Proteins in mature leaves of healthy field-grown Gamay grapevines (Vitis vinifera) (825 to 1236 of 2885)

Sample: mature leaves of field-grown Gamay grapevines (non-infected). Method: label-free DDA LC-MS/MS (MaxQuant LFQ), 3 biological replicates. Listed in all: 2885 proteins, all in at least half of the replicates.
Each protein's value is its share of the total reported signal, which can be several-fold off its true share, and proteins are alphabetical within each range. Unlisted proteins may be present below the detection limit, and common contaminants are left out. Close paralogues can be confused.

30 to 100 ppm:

| Symbol | Description |
| --- | --- |
| 04A18_60 | Uncharacterized protein |
| accD | Acetyl-coenzyme A carboxylase carboxyl transferase subunit beta, chloroplastic |
| ACO1 | 1-aminocyclopropane-1-carboxylic acid oxidase 1 |
| atp8 | ATPase subunit 8 |
| atpI | ATP synthase subunit a, chloroplastic |
| B2ZP02 | Beta-1,3-glucanase |
| CHS2 | Chalcone synthase |
| CysP | Cysteine protease RD19A |
| F3H | Naringenin,2-oxoglutarate 3-dioxygenase |
| GATA | Glutamyl-tRNA(Gln) amidotransferase subunit A, chloroplastic/mitochondrial |
| GSVIVT00034021001 | Small ribosomal subunit protein uS2 |
| hppA | Uncharacterized protein |
| HT8 | Hexose transporter |
| ndhA | NAD(P)H-quinone oxidoreductase subunit 1, chloroplastic |
| ndhF | NAD(P)H-quinone oxidoreductase subunit 5, chloroplastic |
| ndhH | NAD(P)H-quinone oxidoreductase subunit H, chloroplastic |
| ndhJ | NAD(P)H-quinone oxidoreductase subunit J, chloroplastic |
| PFK | ATP-dependent 6-phosphofructokinase |
| PFP-ALPHA | Pyrophosphate--fructose 6-phosphate 1-phosphotransferase subunit alpha |
| PPO | Polyphenol oxidase |
| pVvSPDS | spermidine synthase |
| rpl22 | 50S ribosomal protein L22, chloroplastic |
| Rps5 | Uncharacterized protein |
| rps8 | Small ribosomal subunit protein uS8c |
| SDH1 | Shikimate dehydrogenase 1 |
| TIP2 | Aquaporin TIP2 |
| VITISV_001775 | methylcrotonoyl-CoA carboxylase |
| VITISV_001979 | Alpha/beta hydrolase fold-3 domain-containing protein |
| VITISV_002057 | phosphoribosylformylglycinamidine cyclo-ligase |
| VITISV_002230 | PHD-type domain-containing protein |
| VITISV_003070 | Uridine 5'-monophosphate synthase |
| VITISV_005100 | PDZ domain-containing protein |
| VITISV_005451 | glutathione transferase |
| VITISV_006707 | Stromal 70 kDa heat shock-related protein, chloroplastic |
| VITISV_007348 | fructose-bisphosphatase |
| VITISV_007608 | Adenosine kinase |
| VITISV_008125 | Selenoprotein H |
| VITISV_008621 | T-complex protein 1 subunit delta |
| VITISV_008818 | protein-disulfide reductase |
| VITISV_008875 | Coatomer subunit delta |
| VITISV_010073 | 60S acidic ribosomal protein P3 |
| VITISV_012293 | Kinesin motor domain-containing protein |
| VITISV_012500 | 1,2-dihydroxy-3-keto-5-methylthiopentene dioxygenase |
| VITISV_013255 | Translation factor GUF1 homolog, chloroplastic |
| VITISV_013807 | MI domain-containing protein |
| VITISV_013832 | DUF538 domain-containing protein |
| VITISV_014431 | Ras-related protein RHN1 |
| VITISV_014840 | Ras-related protein RABH1b |
| VITISV_015673 | Glutamine synthetase |
| VITISV_016566 | NADH:ubiquinone reductase (non-electrogenic) |
| VITISV_016685 | Dienelactone hydrolase domain-containing protein |
| VITISV_017581 | Sucrose-phosphate synthase |
| VITISV_018410 | Elongation factor 1-alpha |
| VITISV_019718 | Fungal lipase-like domain-containing protein |
| VITISV_021756 | PCI domain-containing protein |
| VITISV_022060 | Ferredoxin |
| VITISV_023381 | Uncharacterized protein |
| VITISV_024612 | ATP-dependent Clp protease proteolytic subunit |
| VITISV_024946 | Calcium-transporting ATPase |
| VITISV_026281 | Magnesium transporter MRS2-11, chloroplastic |
| VITISV_026424 | PsbP C-terminal domain-containing protein |
| VITISV_027750 | Protease Do-like PDZ domain-containing protein |
| VITISV_028800 | DUF3700 domain-containing protein |
| VITISV_032086 | Purple acid phosphatase |
| VITISV_033219 | 40S ribosomal protein S21 |
| VITISV_033511 | Phosphoglycerate mutase-like protein 1 |
| VITISV_033628 | Fumarylacetoacetase |
| VITISV_034608 | UBC core domain-containing protein |
| VITISV_035368 | Ras-related protein RIC2 |
| VITISV_036142 | leucine--tRNA ligase |
| VITISV_036372 | eRF1/Pelota-like N-terminal domain-containing protein |
| VITISV_036396 | NADH dehydrogenase [ubiquinone] flavoprotein 2, mitochondrial |
| VITISV_036609 | Dienelactone hydrolase domain-containing protein |
| VITISV_037578 | Uncharacterized protein |
| VITISV_037711 | glycerol kinase |
| VITISV_037832 | Phosphoglucan phosphatase LSF1, chloroplastic |
| VITISV_037862 | leucine--tRNA ligase |
| VITISV_038836 | Fe-S cluster assembly protein SufB |
| VITISV_038955 | dihydropyrimidine dehydrogenase (NADP(+)) |
| VITISV_039858 | 60S ribosomal protein L3 |
| VITISV_040144 | Lipoyl-binding domain-containing protein |
| VITISV_040398 | Type II peroxiredoxin 1 |
| VITISV_040668 | Peptidase M16C associated domain-containing protein |
| VIT_00s0225g00020 | Large ribosomal subunit protein uL15/eL18 domain-containing protein |
| VIT_00s0229g00020 | asparagine--tRNA ligase |
| VIT_00s0260g00060 | Peptidylprolyl isomerase |
| VIT_00s0264g00030 | Aconitate hydratase |
| VIT_00s0373g00040 | malate dehydrogenase |
| VIT_00s0515g00010 | Phospholipase/carboxylesterase/thioesterase domain-containing protein |
| VIT_00s0533g00020 | FAD-binding domain-containing protein |
| VIT_00s0615g00030 | mannitol dehydrogenase |
| VIT_00s0620g00020 | Hyaluronan/mRNA-binding protein domain-containing protein |
| VIT_00s0670g00010 | T-complex protein 1 subunit eta |
| VIT_00s1506g00010 | Ras-related protein RABB1c |
| VIT_00s2086g00010 | Fe2OG dioxygenase domain-containing protein |
| VIT_01s0010g00920 | Uncharacterized protein |
| VIT_01s0010g03660 | Uncharacterized protein |
| VIT_01s0011g01800 | Inositol-1-monophosphatase |
| VIT_01s0011g02200 | Glutamine synthetase |
| VIT_01s0011g03590 | Large ribosomal subunit protein uL15/eL18 domain-containing protein |
| VIT_01s0011g04050 | Cytidyltransferase-like domain-containing protein |
| VIT_01s0011g04410 | Sec-independent protein translocase protein TATC, chloroplastic |
| VIT_01s0026g00610 | NLR family CARD domain-containing protein 3 |
| VIT_01s0026g01000 | DExH-box ATP-dependent RNA helicase DExH15 chloroplastic |
| VIT_01s0026g01660 | alpha-amylase |
| VIT_01s0026g02480 | CP12 domain-containing protein |
| VIT_01s0137g00420 | Proteasome subunit beta type |
| VIT_01s0150g00610 | DNA repair RAD52-like protein 2, chloroplastic |
| VIT_01s0244g00030 | Acyl carrier protein |
| VIT_02s0012g00410 | Fe2OG dioxygenase domain-containing protein |
| VIT_02s0012g01170 | Pyruvate kinase |
| VIT_02s0025g00370 | 2-C-methyl-D-erythritol 2,4-cyclodiphosphate synthase domain-containing protein |
| VIT_02s0025g01180 | Mitochondrial adenine nucleotide transporter ADNT1 |
| VIT_02s0025g01410 | Long-chain-fatty-acid--CoA ligase |
| VIT_02s0025g01580 | UDP-glucose 4-epimerase |
| VIT_02s0025g02780 | 60S acidic ribosomal protein P1 |
| VIT_02s0025g03530 | Glutamate--cysteine ligase, chloroplastic |
| VIT_02s0025g03970 | 30S ribosomal protein S1 |
| VIT_03s0017g01350 | 40S ribosomal protein S6 |
| VIT_03s0038g00800 | NADP-dependent oxidoreductase domain-containing protein |
| VIT_03s0038g00970 | Dynamin-related protein 3A |
| VIT_03s0038g01820 | Translocon-associated protein subunit alpha |
| VIT_03s0038g02670 | Uncharacterized protein |
| VIT_03s0038g03560 | Chromo domain-containing protein |
| VIT_03s0038g04270 | STI1/HOP DP domain-containing protein |
| VIT_03s0038g04420 | J domain-containing protein |
| VIT_03s0063g00370 | Nitrite reductase 1 |
| VIT_03s0063g02100 | Dolichyl-diphosphooligosaccharide--protein glycosyltransferase 48 kDa subunit |
| VIT_03s0063g02300 | ATP-dependent Clp protease proteolytic subunit |
| VIT_03s0063g02420 | Ras-related protein Rab7 |
| VIT_03s0088g01170 | Proline iminopeptidase |
| VIT_03s0091g00080 | S-methyl-5-thioribose kinase |
| VIT_03s0132g00200 | methylmalonate-semialdehyde dehydrogenase (CoA acylating) |
| VIT_04s0008g00770 | Serine hydroxymethyltransferase |
| VIT_04s0008g01000 | RNA helicase |
| VIT_04s0008g01410 | RanBD1 domain-containing protein |
| VIT_04s0008g02320 | Coatomer subunit beta |
| VIT_04s0008g02720 | Uncharacterized protein |
| VIT_04s0008g02840 | Putative gamma-glutamylcyclotransferase |
| VIT_04s0008g03010 | aspartate--tRNA ligase |
| VIT_04s0008g03620 | ER membrane protein complex subunit 1 |
| VIT_04s0008g05990 | threonine synthase |
| VIT_04s0008g06540 | Eukaryotic translation initiation factor 5A |
| VIT_04s0008g06870 | Putative steroid-binding protein 3 |
| VIT_04s0008g07020 | Rieske domain-containing protein |
| VIT_04s0023g00600 | Isopentenyl diphosphate isomerase II(IPI2) |
| VIT_04s0023g01300 | Xaa-Pro aminopeptidase |
| VIT_04s0043g00380 | LOW protein: ammonium transporter 1-like protein |
| VIT_04s0044g00530 | Plastid lipid-associated protein/fibrillin conserved domain-containing protein |
| VIT_04s0044g01480 | 3'(2'),5'-bisphosphate nucleotidase |
| VIT_04s0044g01510 | Histone deacetylase |
| VIT_04s0044g01750 | Thioredoxin reductase |
| VIT_04s0079g00600 | Glutamate decarboxylase |
| VIT_04s0210g00180 | Isopropylmalate dehydrogenase-like domain-containing protein |
| VIT_05s0020g04600 | Photosynthetic NDH subunit of subcomplex B 5, chloroplastic |
| VIT_05s0020g04800 | H15 domain-containing protein |
| VIT_05s0020g04900 | Ureidoglycolate hydrolase |
| VIT_05s0049g01930 | RRM domain-containing protein |
| VIT_05s0051g00440 | GDT1 family protein |
| VIT_05s0051g00860 | Peptidoglycan binding-like domain-containing protein |
| VIT_05s0062g00830 | S1 motif domain-containing protein |
| VIT_05s0077g01470 | COBRA C-terminal domain-containing protein |
| VIT_05s0077g02290 | 60S ribosomal protein L22-2 |
| VIT_05s0094g00990 | Glycosyltransferase |
| VIT_05s0094g01130 | Enoyl reductase (ER) domain-containing protein |
| VIT_05s0094g01160 | Enoyl reductase (ER) domain-containing protein |
| VIT_05s0094g01490 | 6,7-dimethyl-8-ribityllumazine synthase |
| VIT_05s0094g01550 | Guanosine nucleotide diphosphate dissociation inhibitor |
| VIT_05s0124g00390 | Pyruvate carboxyltransferase domain-containing protein |
| VIT_06s0004g00480 | Tubulin alpha chain |
| VIT_06s0004g01360 | Selenoprotein O |
| VIT_06s0004g01450 | Lipoxygenase |
| VIT_06s0004g02120 | Dicarboxylate transporter 1, chloroplastic |
| VIT_06s0004g02380 | NAD-dependent epimerase/dehydratase domain-containing protein |
| VIT_06s0004g03140 | Isovaleryl-CoA dehydrogenase, mitochondrial |
| VIT_06s0004g03690 | glutathione transferase |
| VIT_06s0004g04280 | ADF-H domain-containing protein |
| VIT_06s0004g06170 | Thylakoid soluble phosphoprotein TSP9 |
| VIT_06s0004g06390 | Glycosyltransferase |
| VIT_06s0004g06860 | Clathrin heavy chain |
| VIT_06s0009g02230 | Cysteine proteinase inhibitor |
| VIT_06s0061g00080 | Saccharopine dehydrogenase NADP binding domain-containing protein |
| VIT_06s0061g00460 | Lactoylglutathione lyase |
| VIT_06s0061g01530 | acid phosphatase |
| VIT_06s0080g00940 | cyanoalanine nitrilase |
| VIT_07s0005g00250 | Co-chaperone protein p23 |
| VIT_07s0005g00750 | Sucrose synthase |
| VIT_07s0005g02010 | Nitrogen regulatory protein P-II-like |
| VIT_07s0005g02220 | Chlorophyll a-b binding protein, chloroplastic |
| VIT_07s0005g02820 | Peptidase C1A papain C-terminal domain-containing protein |
| VIT_07s0005g04440 | NAD-dependent epimerase/dehydratase domain-containing protein |
| VIT_07s0005g04600 | Alcohol dehydrogenase class-III |
| VIT_07s0005g04860 | Glutaredoxin domain-containing protein |
| VIT_07s0005g05160 | AAA+ ATPase domain-containing protein |
| VIT_07s0005g06290 | Cytochrome b5 heme-binding domain-containing protein |
| VIT_07s0031g00820 | Methionine aminopeptidase |
| VIT_07s0031g01150 | Peptidylprolyl isomerase |
| VIT_07s0031g01190 | MICOS complex subunit MIC60 |
| VIT_07s0031g01640 | ABC transporter F family member 5 |
| VIT_07s0031g02410 | PsbP C-terminal domain-containing protein |
| VIT_07s0104g00410 | Dienelactone hydrolase domain-containing protein |
| VIT_07s0104g01240 | Protease Do-like PDZ domain-containing protein |
| VIT_07s0104g01800 | glutathione transferase |
| VIT_07s0151g00860 | AB hydrolase-1 domain-containing protein |
| VIT_08s0007g01630 | Tubulin beta chain |
| VIT_08s0007g02580 | UBC core domain-containing protein |
| VIT_08s0007g03300 | Iron-sulfur cluster biosynthesis family protein |
| VIT_08s0007g03610 | monodehydroascorbate reductase (NADH) |
| VIT_08s0007g03620 | 60S acidic ribosomal protein P2B |
| VIT_08s0007g06200 | Rhodanese domain-containing protein |
| VIT_08s0007g06520 | Actin-97 |
| VIT_08s0007g07180 | Eukaryotic translation initiation factor 3 subunit C |
| VIT_08s0007g07530 | NADPH-dependent aldehyde reductase-like protein, chloroplastic |
| VIT_08s0007g08370 | Small ribosomal subunit protein uS5 |
| VIT_08s0007g08390 | Uncharacterized protein |
| VIT_08s0007g08690 | HP domain-containing protein |
| VIT_08s0032g01020 | MD-2-related lipid-recognition domain-containing protein |
| VIT_08s0032g01180 | RRM domain-containing protein |
| VIT_08s0040g01400 | TPM domain-containing protein |
| VIT_08s0040g02330 | Elongation factor 1-alpha |
| VIT_08s0040g02540 | diaminopimelate epimerase |
| VIT_08s0040g03320 | Arginine biosynthesis bifunctional protein ArgJ, chloroplastic |
| VIT_08s0056g00620 | V-type proton ATPase subunit E |
| VIT_08s0058g01450 | Protein kinase domain-containing protein |
| VIT_08s0105g00490 | Glutaredoxin domain-containing protein |
| VIT_08s0105g00590 | Chlorophyll synthase, chloroplastic |
| VIT_09s0002g00170 | AAA+ ATPase domain-containing protein |
| VIT_09s0002g00340 | alanine transaminase |
| VIT_09s0002g00640 | SHSP domain-containing protein |
| VIT_09s0002g01760 | RNA helicase |
| VIT_09s0002g02240 | Chaperonin CPN60-like 2, mitochondrial |
| VIT_09s0002g03200 | Complex III subunit II |
| VIT_09s0002g05250 | Aminotransferase class I/classII large domain-containing protein |
| VIT_09s0002g06120 | Lipoyl-binding domain-containing protein |
| VIT_09s0002g06660 | RNA helicase |
| VIT_09s0002g06980 | PIFI-like Ig-like domain-containing protein |
| VIT_09s0002g08480 | Probable quinone oxidoreductase |
| VIT_09s0002g08670 | acetylornithine transaminase |
| VIT_09s0018g00400 | DUF1995 domain-containing protein |
| VIT_09s0018g01270 | Ribulose bisphosphate carboxylase/oxygenase activase, chloroplastic |
| VIT_09s0070g00050 | 40S ribosomal protein S12 |
| VIT_10s0003g00250 | Alpha-1,4 glucan phosphorylase |
| VIT_10s0003g00990 | pyruvate decarboxylase |
| VIT_10s0003g01240 | 14-3-3 domain-containing protein |
| VIT_10s0003g01360 | Oryzain alpha chain |
| VIT_10s0003g03180 | Phospho-N-acetylmuramoyl-pentapeptide-transferase-like |
| VIT_10s0003g03850 | Protease Do-like 5, chloroplastic |
| VIT_10s0003g04180 | CSC1-like protein ERD4 |
| VIT_10s0003g04390 | ABC-type xenobiotic transporter |
| VIT_10s0042g00950 | Succinate--CoA ligase |
| VIT_10s0116g00950 | Haloacid dehalogenase-like hydrolase domain-containing protein |
| VIT_11s0016g00020 | Eukaryotic translation initiation factor 5A |
| VIT_11s0016g00760 | Ubiquinone biosynthesis protein |
| VIT_11s0016g00830 | Methylthioribose-1-phosphate isomerase |
| VIT_11s0016g02680 | asparagine--tRNA ligase |
| VIT_11s0016g04690 | Heme-binding-like protein, chloroplastic |
| VIT_11s0016g05270 | BSD2 cysteine rich domain-containing protein |
| VIT_11s0037g00340 | Homoserine kinase |
| VIT_11s0037g00740 | Carboxypeptidase |
| VIT_11s0037g00850 | Uncharacterized protein |
| VIT_11s0052g00040 | L-dopachrome isomerase |
| VIT_11s0052g01710 | Xylose isomerase |
| VIT_11s0118g00200 | Sucrose-phosphate synthase |
| VIT_11s0118g00620 | Methyltransferase type 11 domain-containing protein |
| VIT_11s0118g00810 | Peptidyl-prolyl cis-trans isomerase |
| VIT_12s0028g00260 | phosphoribosylamine--glycine ligase |
| VIT_12s0034g00080 | Glycosyltransferase |
| VIT_12s0034g01080 | 3-isopropylmalate dehydrogenase |
| VIT_12s0034g01140 | Basic blue protein |
| VIT_12s0057g01240 | indole-3-glycerol-phosphate synthase |
| VIT_12s0057g01470 | Ras-related protein RABB1c |
| VIT_12s0059g01560 | protein disulfide-isomerase |
| VIT_12s0142g00420 | HMA domain-containing protein |
| VIT_12s0178g00020 | Endoplasmic reticulum-Golgi intermediate compartment protein 3 |
| VIT_13s0019g00250 | Large ribosomal subunit protein uL23 N-terminal domain-containing protein |
| VIT_13s0019g00520 | Ras-related protein RABE1c |
| VIT_13s0019g00810 | methionine--tRNA ligase |
| VIT_13s0019g02350 | Mitochondrial glycoprotein |
| VIT_13s0019g02650 | NHP2-like protein 1 |
| VIT_13s0019g03470 | Eukaryotic translation initiation factor 3 subunit F |
| VIT_13s0019g04590 | ArsA/GET3 Anion-transporting ATPase-like domain-containing protein |
| VIT_13s0019g04640 | PUM-HD domain-containing protein |
| VIT_13s0047g01050 | valine--tRNA ligase |
| VIT_13s0064g00670 | Photosystem II 5 kDa protein, chloroplastic |
| VIT_13s0064g01390 | 60S ribosomal protein L6 |
| VIT_13s0067g02950 | Macro domain-containing protein |
| VIT_13s0067g03000 | beta-galactosidase |
| VIT_13s0073g00120 | 40S ribosomal protein S17 |
| VIT_13s0073g00560 | DnaJ protein-like |
| VIT_13s0074g00150 | Dihydrolipoamide acetyltransferase component of pyruvate dehydrogenase complex |
| VIT_13s0147g00210 | Uncharacterized protein |
| VIT_14s0006g01880 | ATP-dependent Clp protease proteolytic subunit |
| VIT_14s0006g03200 | T-complex protein 1 subunit zeta 1 |
| VIT_14s0030g01740 | Zeta-carotene desaturase |
| VIT_14s0030g02020 | NADP-dependent oxidoreductase domain-containing protein |
| VIT_14s0060g00550 | ATP citrate synthase |
| VIT_14s0060g02160 | ATP-dependent Clp protease proteolytic subunit |
| VIT_14s0060g02360 | Histone H2A |
| VIT_14s0066g01100 | monodehydroascorbate reductase (NADH) |
| VIT_14s0066g01900 | Ferredoxin-thioredoxin reductase, catalytic chain |
| VIT_14s0066g02380 | Protein transport protein SEC13-like B |
| VIT_14s0066g02550 | Plasma membrane ATPase |
| VIT_14s0068g00500 | UDP-glycosyltransferase 83A1 |
| VIT_14s0068g02110 | Sulfite oxidase |
| VIT_14s0083g01010 | DSBA-like thioredoxin domain-containing protein |
| VIT_14s0108g00940 | Starch synthase, chloroplastic/amyloplastic |
| VIT_14s0108g01560 | Alpha-1,4 glucan phosphorylase |
| VIT_14s0128g00320 | Amidase domain-containing protein |
| VIT_14s0128g00400 | Mitochondrial Rho GTPase |
| VIT_14s0171g00190 | Protoporphyrinogen oxidase |
| VIT_14s0219g00150 | Succinate dehydrogenase [ubiquinone] iron-sulfur subunit, mitochondrial |
| VIT_15s0021g01370 | Uncharacterized protein |
| VIT_15s0021g02230 | T-complex protein 1 subunit alpha |
| VIT_15s0045g01310 | UMP-CMP kinase |
| VIT_15s0046g02910 | 50S ribosomal protein L21, chloroplastic |
| VIT_15s0046g03340 | acetyl-CoA carboxytransferase |
| VIT_15s0046g03520 | Phosphomannomutase |
| VIT_15s0046g03600 | Short-chain dehydrogenase/reductase |
| VIT_15s0048g00350 | 3-phosphoshikimate 1-carboxyvinyltransferase |
| VIT_15s0048g00900 | Proteasome subunit beta type |
| VIT_15s0048g01890 | Peroxisomal membrane protein 11C |
| VIT_15s0048g02080 | SRP54-type proteins GTP-binding domain-containing protein |
| VIT_16s0013g00240 | 4a-hydroxytetrahydrobiopterin dehydratase |
| VIT_16s0013g00520 | GTP-binding protein YPTM2 |
| VIT_16s0022g02070 | Iron-binding zinc finger CDGSH type domain-containing protein |
| VIT_16s0022g02170 | alpha-L-fucosidase |
| VIT_16s0039g00530 | Protein BOLA4, chloroplastic/mitochondrial |
| VIT_16s0039g01410 | Methyltransferase type 11 domain-containing protein |
| VIT_16s0050g00080 | Remorin |
| VIT_16s0050g00870 | C2 domain-containing protein |
| VIT_16s0050g01050 | PPPDE domain-containing protein |
| VIT_16s0050g01490 | Uncharacterized protein |
| VIT_16s0050g02630 | AAA+ ATPase domain-containing protein |
| VIT_16s0098g00830 | NAC-A/B domain-containing protein |
| VIT_16s0098g00940 | Sigma 54 modulation/S30EA ribosomal protein C-terminal domain-containing protein |
| VIT_16s0098g01280 | Rhodanese domain-containing protein |
| VIT_16s0098g01630 | Importin N-terminal domain-containing protein |
| VIT_16s0098g01780 | Starch synthase, chloroplastic/amyloplastic |
| VIT_16s0115g00080 | 50S ribosomal protein L35 |
| VIT_17s0000g00280 | Uncharacterized protein |
| VIT_17s0000g01200 | CBS domain-containing protein CBSCBSPB1 |
| VIT_17s0000g02140 | Ketose-bisphosphate aldolase class-II family protein |
| VIT_17s0000g02160 | Uncharacterized protein |
| VIT_17s0000g02400 | Amidase domain-containing protein |
| VIT_17s0000g02860 | Tr-type G domain-containing protein |
| VIT_17s0000g03870 | Phosphatase PP2A regulatory subunit A/Splicing factor 3B subunit 1-like HEAT repeat domain-containing protein |
| VIT_17s0000g04650 | CYTH domain-containing protein |
| VIT_17s0000g04660 | Agmatine deiminase |
| VIT_17s0000g04910 | beta-aspartyl-peptidase |
| VIT_17s0000g05030 | UDP-arabinopyranose mutase |
| VIT_17s0000g05250 | Uncharacterized protein |
| VIT_17s0000g05800 | Aldehyde dehydrogenase domain-containing protein |
| VIT_17s0000g08170 | T-complex protein 1 subunit gamma |
| VIT_17s0000g08660 | anthranilate phosphoribosyltransferase |
| VIT_17s0000g08890 | Cell division cycle protein 48-like |
| VIT_17s0000g09780 | peptide-methionine (S)-S-oxide reductase |
| VIT_18s0001g00060 | 1,4-alpha-glucan branching enzyme |
| VIT_18s0001g01080 | Thioredoxin-like fold domain-containing protein |
| VIT_18s0001g03300 | Aminotransferase class I/classII large domain-containing protein |
| VIT_18s0001g03660 | ACT domain-containing protein |
| VIT_18s0001g03850 | 30S ribosomal protein S13, chloroplastic |
| VIT_18s0001g04980 | Uncharacterized protein |
| VIT_18s0001g09570 | NADP-dependent oxidoreductase domain-containing protein |
| VIT_18s0001g10590 | Protein TIC 22, chloroplastic |
| VIT_18s0001g10780 | Succinate dehydrogenase subunit 5, mitochondrial |
| VIT_18s0001g11090 | Uroporphyrinogen-III synthase |
| VIT_18s0001g11150 | Peptidase S9 prolyl oligopeptidase catalytic domain-containing protein |
| VIT_18s0001g11470 | Cytochrome P450 82A3 |
| VIT_18s0001g11750 | Small ribosomal subunit protein uS9c |
| VIT_18s0001g12370 | Glucose-6-phosphate isomerase |
| VIT_18s0001g13250 | Thioredoxin |
| VIT_18s0001g13920 | Methyltransferase type 11 domain-containing protein |
| VIT_18s0001g15710 | Thioredoxin domain-containing protein |
| VIT_18s0072g00400 | Thioredoxin domain-containing protein |
| VIT_18s0089g01210 | (S)-ureidoglycine aminohydrolase cupin domain-containing protein |
| VIT_18s0122g00890 | Dolichyl-diphosphooligosaccharide--protein glycosyltransferase subunit 1 |
| VIT_19s0014g00400 | Large ribosomal subunit protein uL13c |
| VIT_19s0014g00980 | folate gamma-glutamyl hydrolase |
| VIT_19s0014g03350 | Peptidyl-prolyl cis-trans isomerase CYP38-like PsbQ-like domain-containing protein |
| VIT_19s0014g04710 | MORF/ORRM1/DAG-like MORF domain-containing protein |
| VIT_19s0027g00780 | NADH dehydrogenase [ubiquinone] flavoprotein 1, mitochondrial |
| VIT_19s0085g01130 | THAP4-like heme-binding domain-containing protein |
| VIT_19s0090g00810 | Glutamine amidotransferase domain-containing protein |
| VIT_19s0090g01570 | 40S ribosomal protein S8 |
| VIT_19s0090g01760 | NADH-ubiquinone oxidoreductase 21kDa subunit N-terminal domain-containing protein |
| VIT_19s0177g00220 | Electron transfer flavoprotein subunit alpha |
| ycf3 | Photosystem I assembly protein Ycf3 |

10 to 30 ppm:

| Gene | Name |
| --- | --- |
| VITISV_002784 | Enoyl reductase (ER) domain-containing protein |
| VITISV_011421 | Protein-ribulosamine 3-kinase, chloroplastic |
| VITISV_018906 | Glycine-rich protein 2 |
| VIT_00s0324g00070 | Glycosyltransferase |
| VIT_01s0011g04670 | ABC transporter G family member 7 |
| VIT_01s0182g00050 | [fructose-bisphosphate aldolase]-lysine N-methyltransferase |
| VIT_02s0154g00100 | transaldolase |
| VIT_03s0017g00940 | Cytochrome b6-f complex iron-sulfur subunit |
| VIT_03s0038g00290 | V-type proton ATPase subunit a |
| VIT_05s0051g00830 | dihydroxy-acid dehydratase |
| VIT_05s0077g01430 | Importin subunit alpha |
| VIT_05s0077g01560 | Bet v I/Major latex protein domain-containing protein |
| VIT_06s0004g05430 | Tropinone reductase-like, chloroplastic |
| VIT_07s0005g00290 | UspA domain-containing protein |
| VIT_08s0007g00130 | Heat shock cognate 70 kDa protein |
| VIT_09s0002g00790 | beta-ketoacyl-[acyl-carrier-protein] synthase I |
| VIT_10s0003g03150 | 60S ribosomal protein L18a |
| VIT_11s0016g01870 | Acetyltransferase component of pyruvate dehydrogenase complex |
| VIT_12s0035g01080 | Amine oxidase domain-containing protein |
| VIT_12s0035g01140 | Uncharacterized protein |
| VIT_13s0019g05130 | Carboxypeptidase |
| VIT_16s0050g01510 | Protein SGT1-like B |
| VIT_17s0000g02910 | Microbial collagenase |
| VIT_19s0014g05020 | Histone H2A |
| VIT_19s0085g01190 | ABC transporter D family member 2, chloroplastic |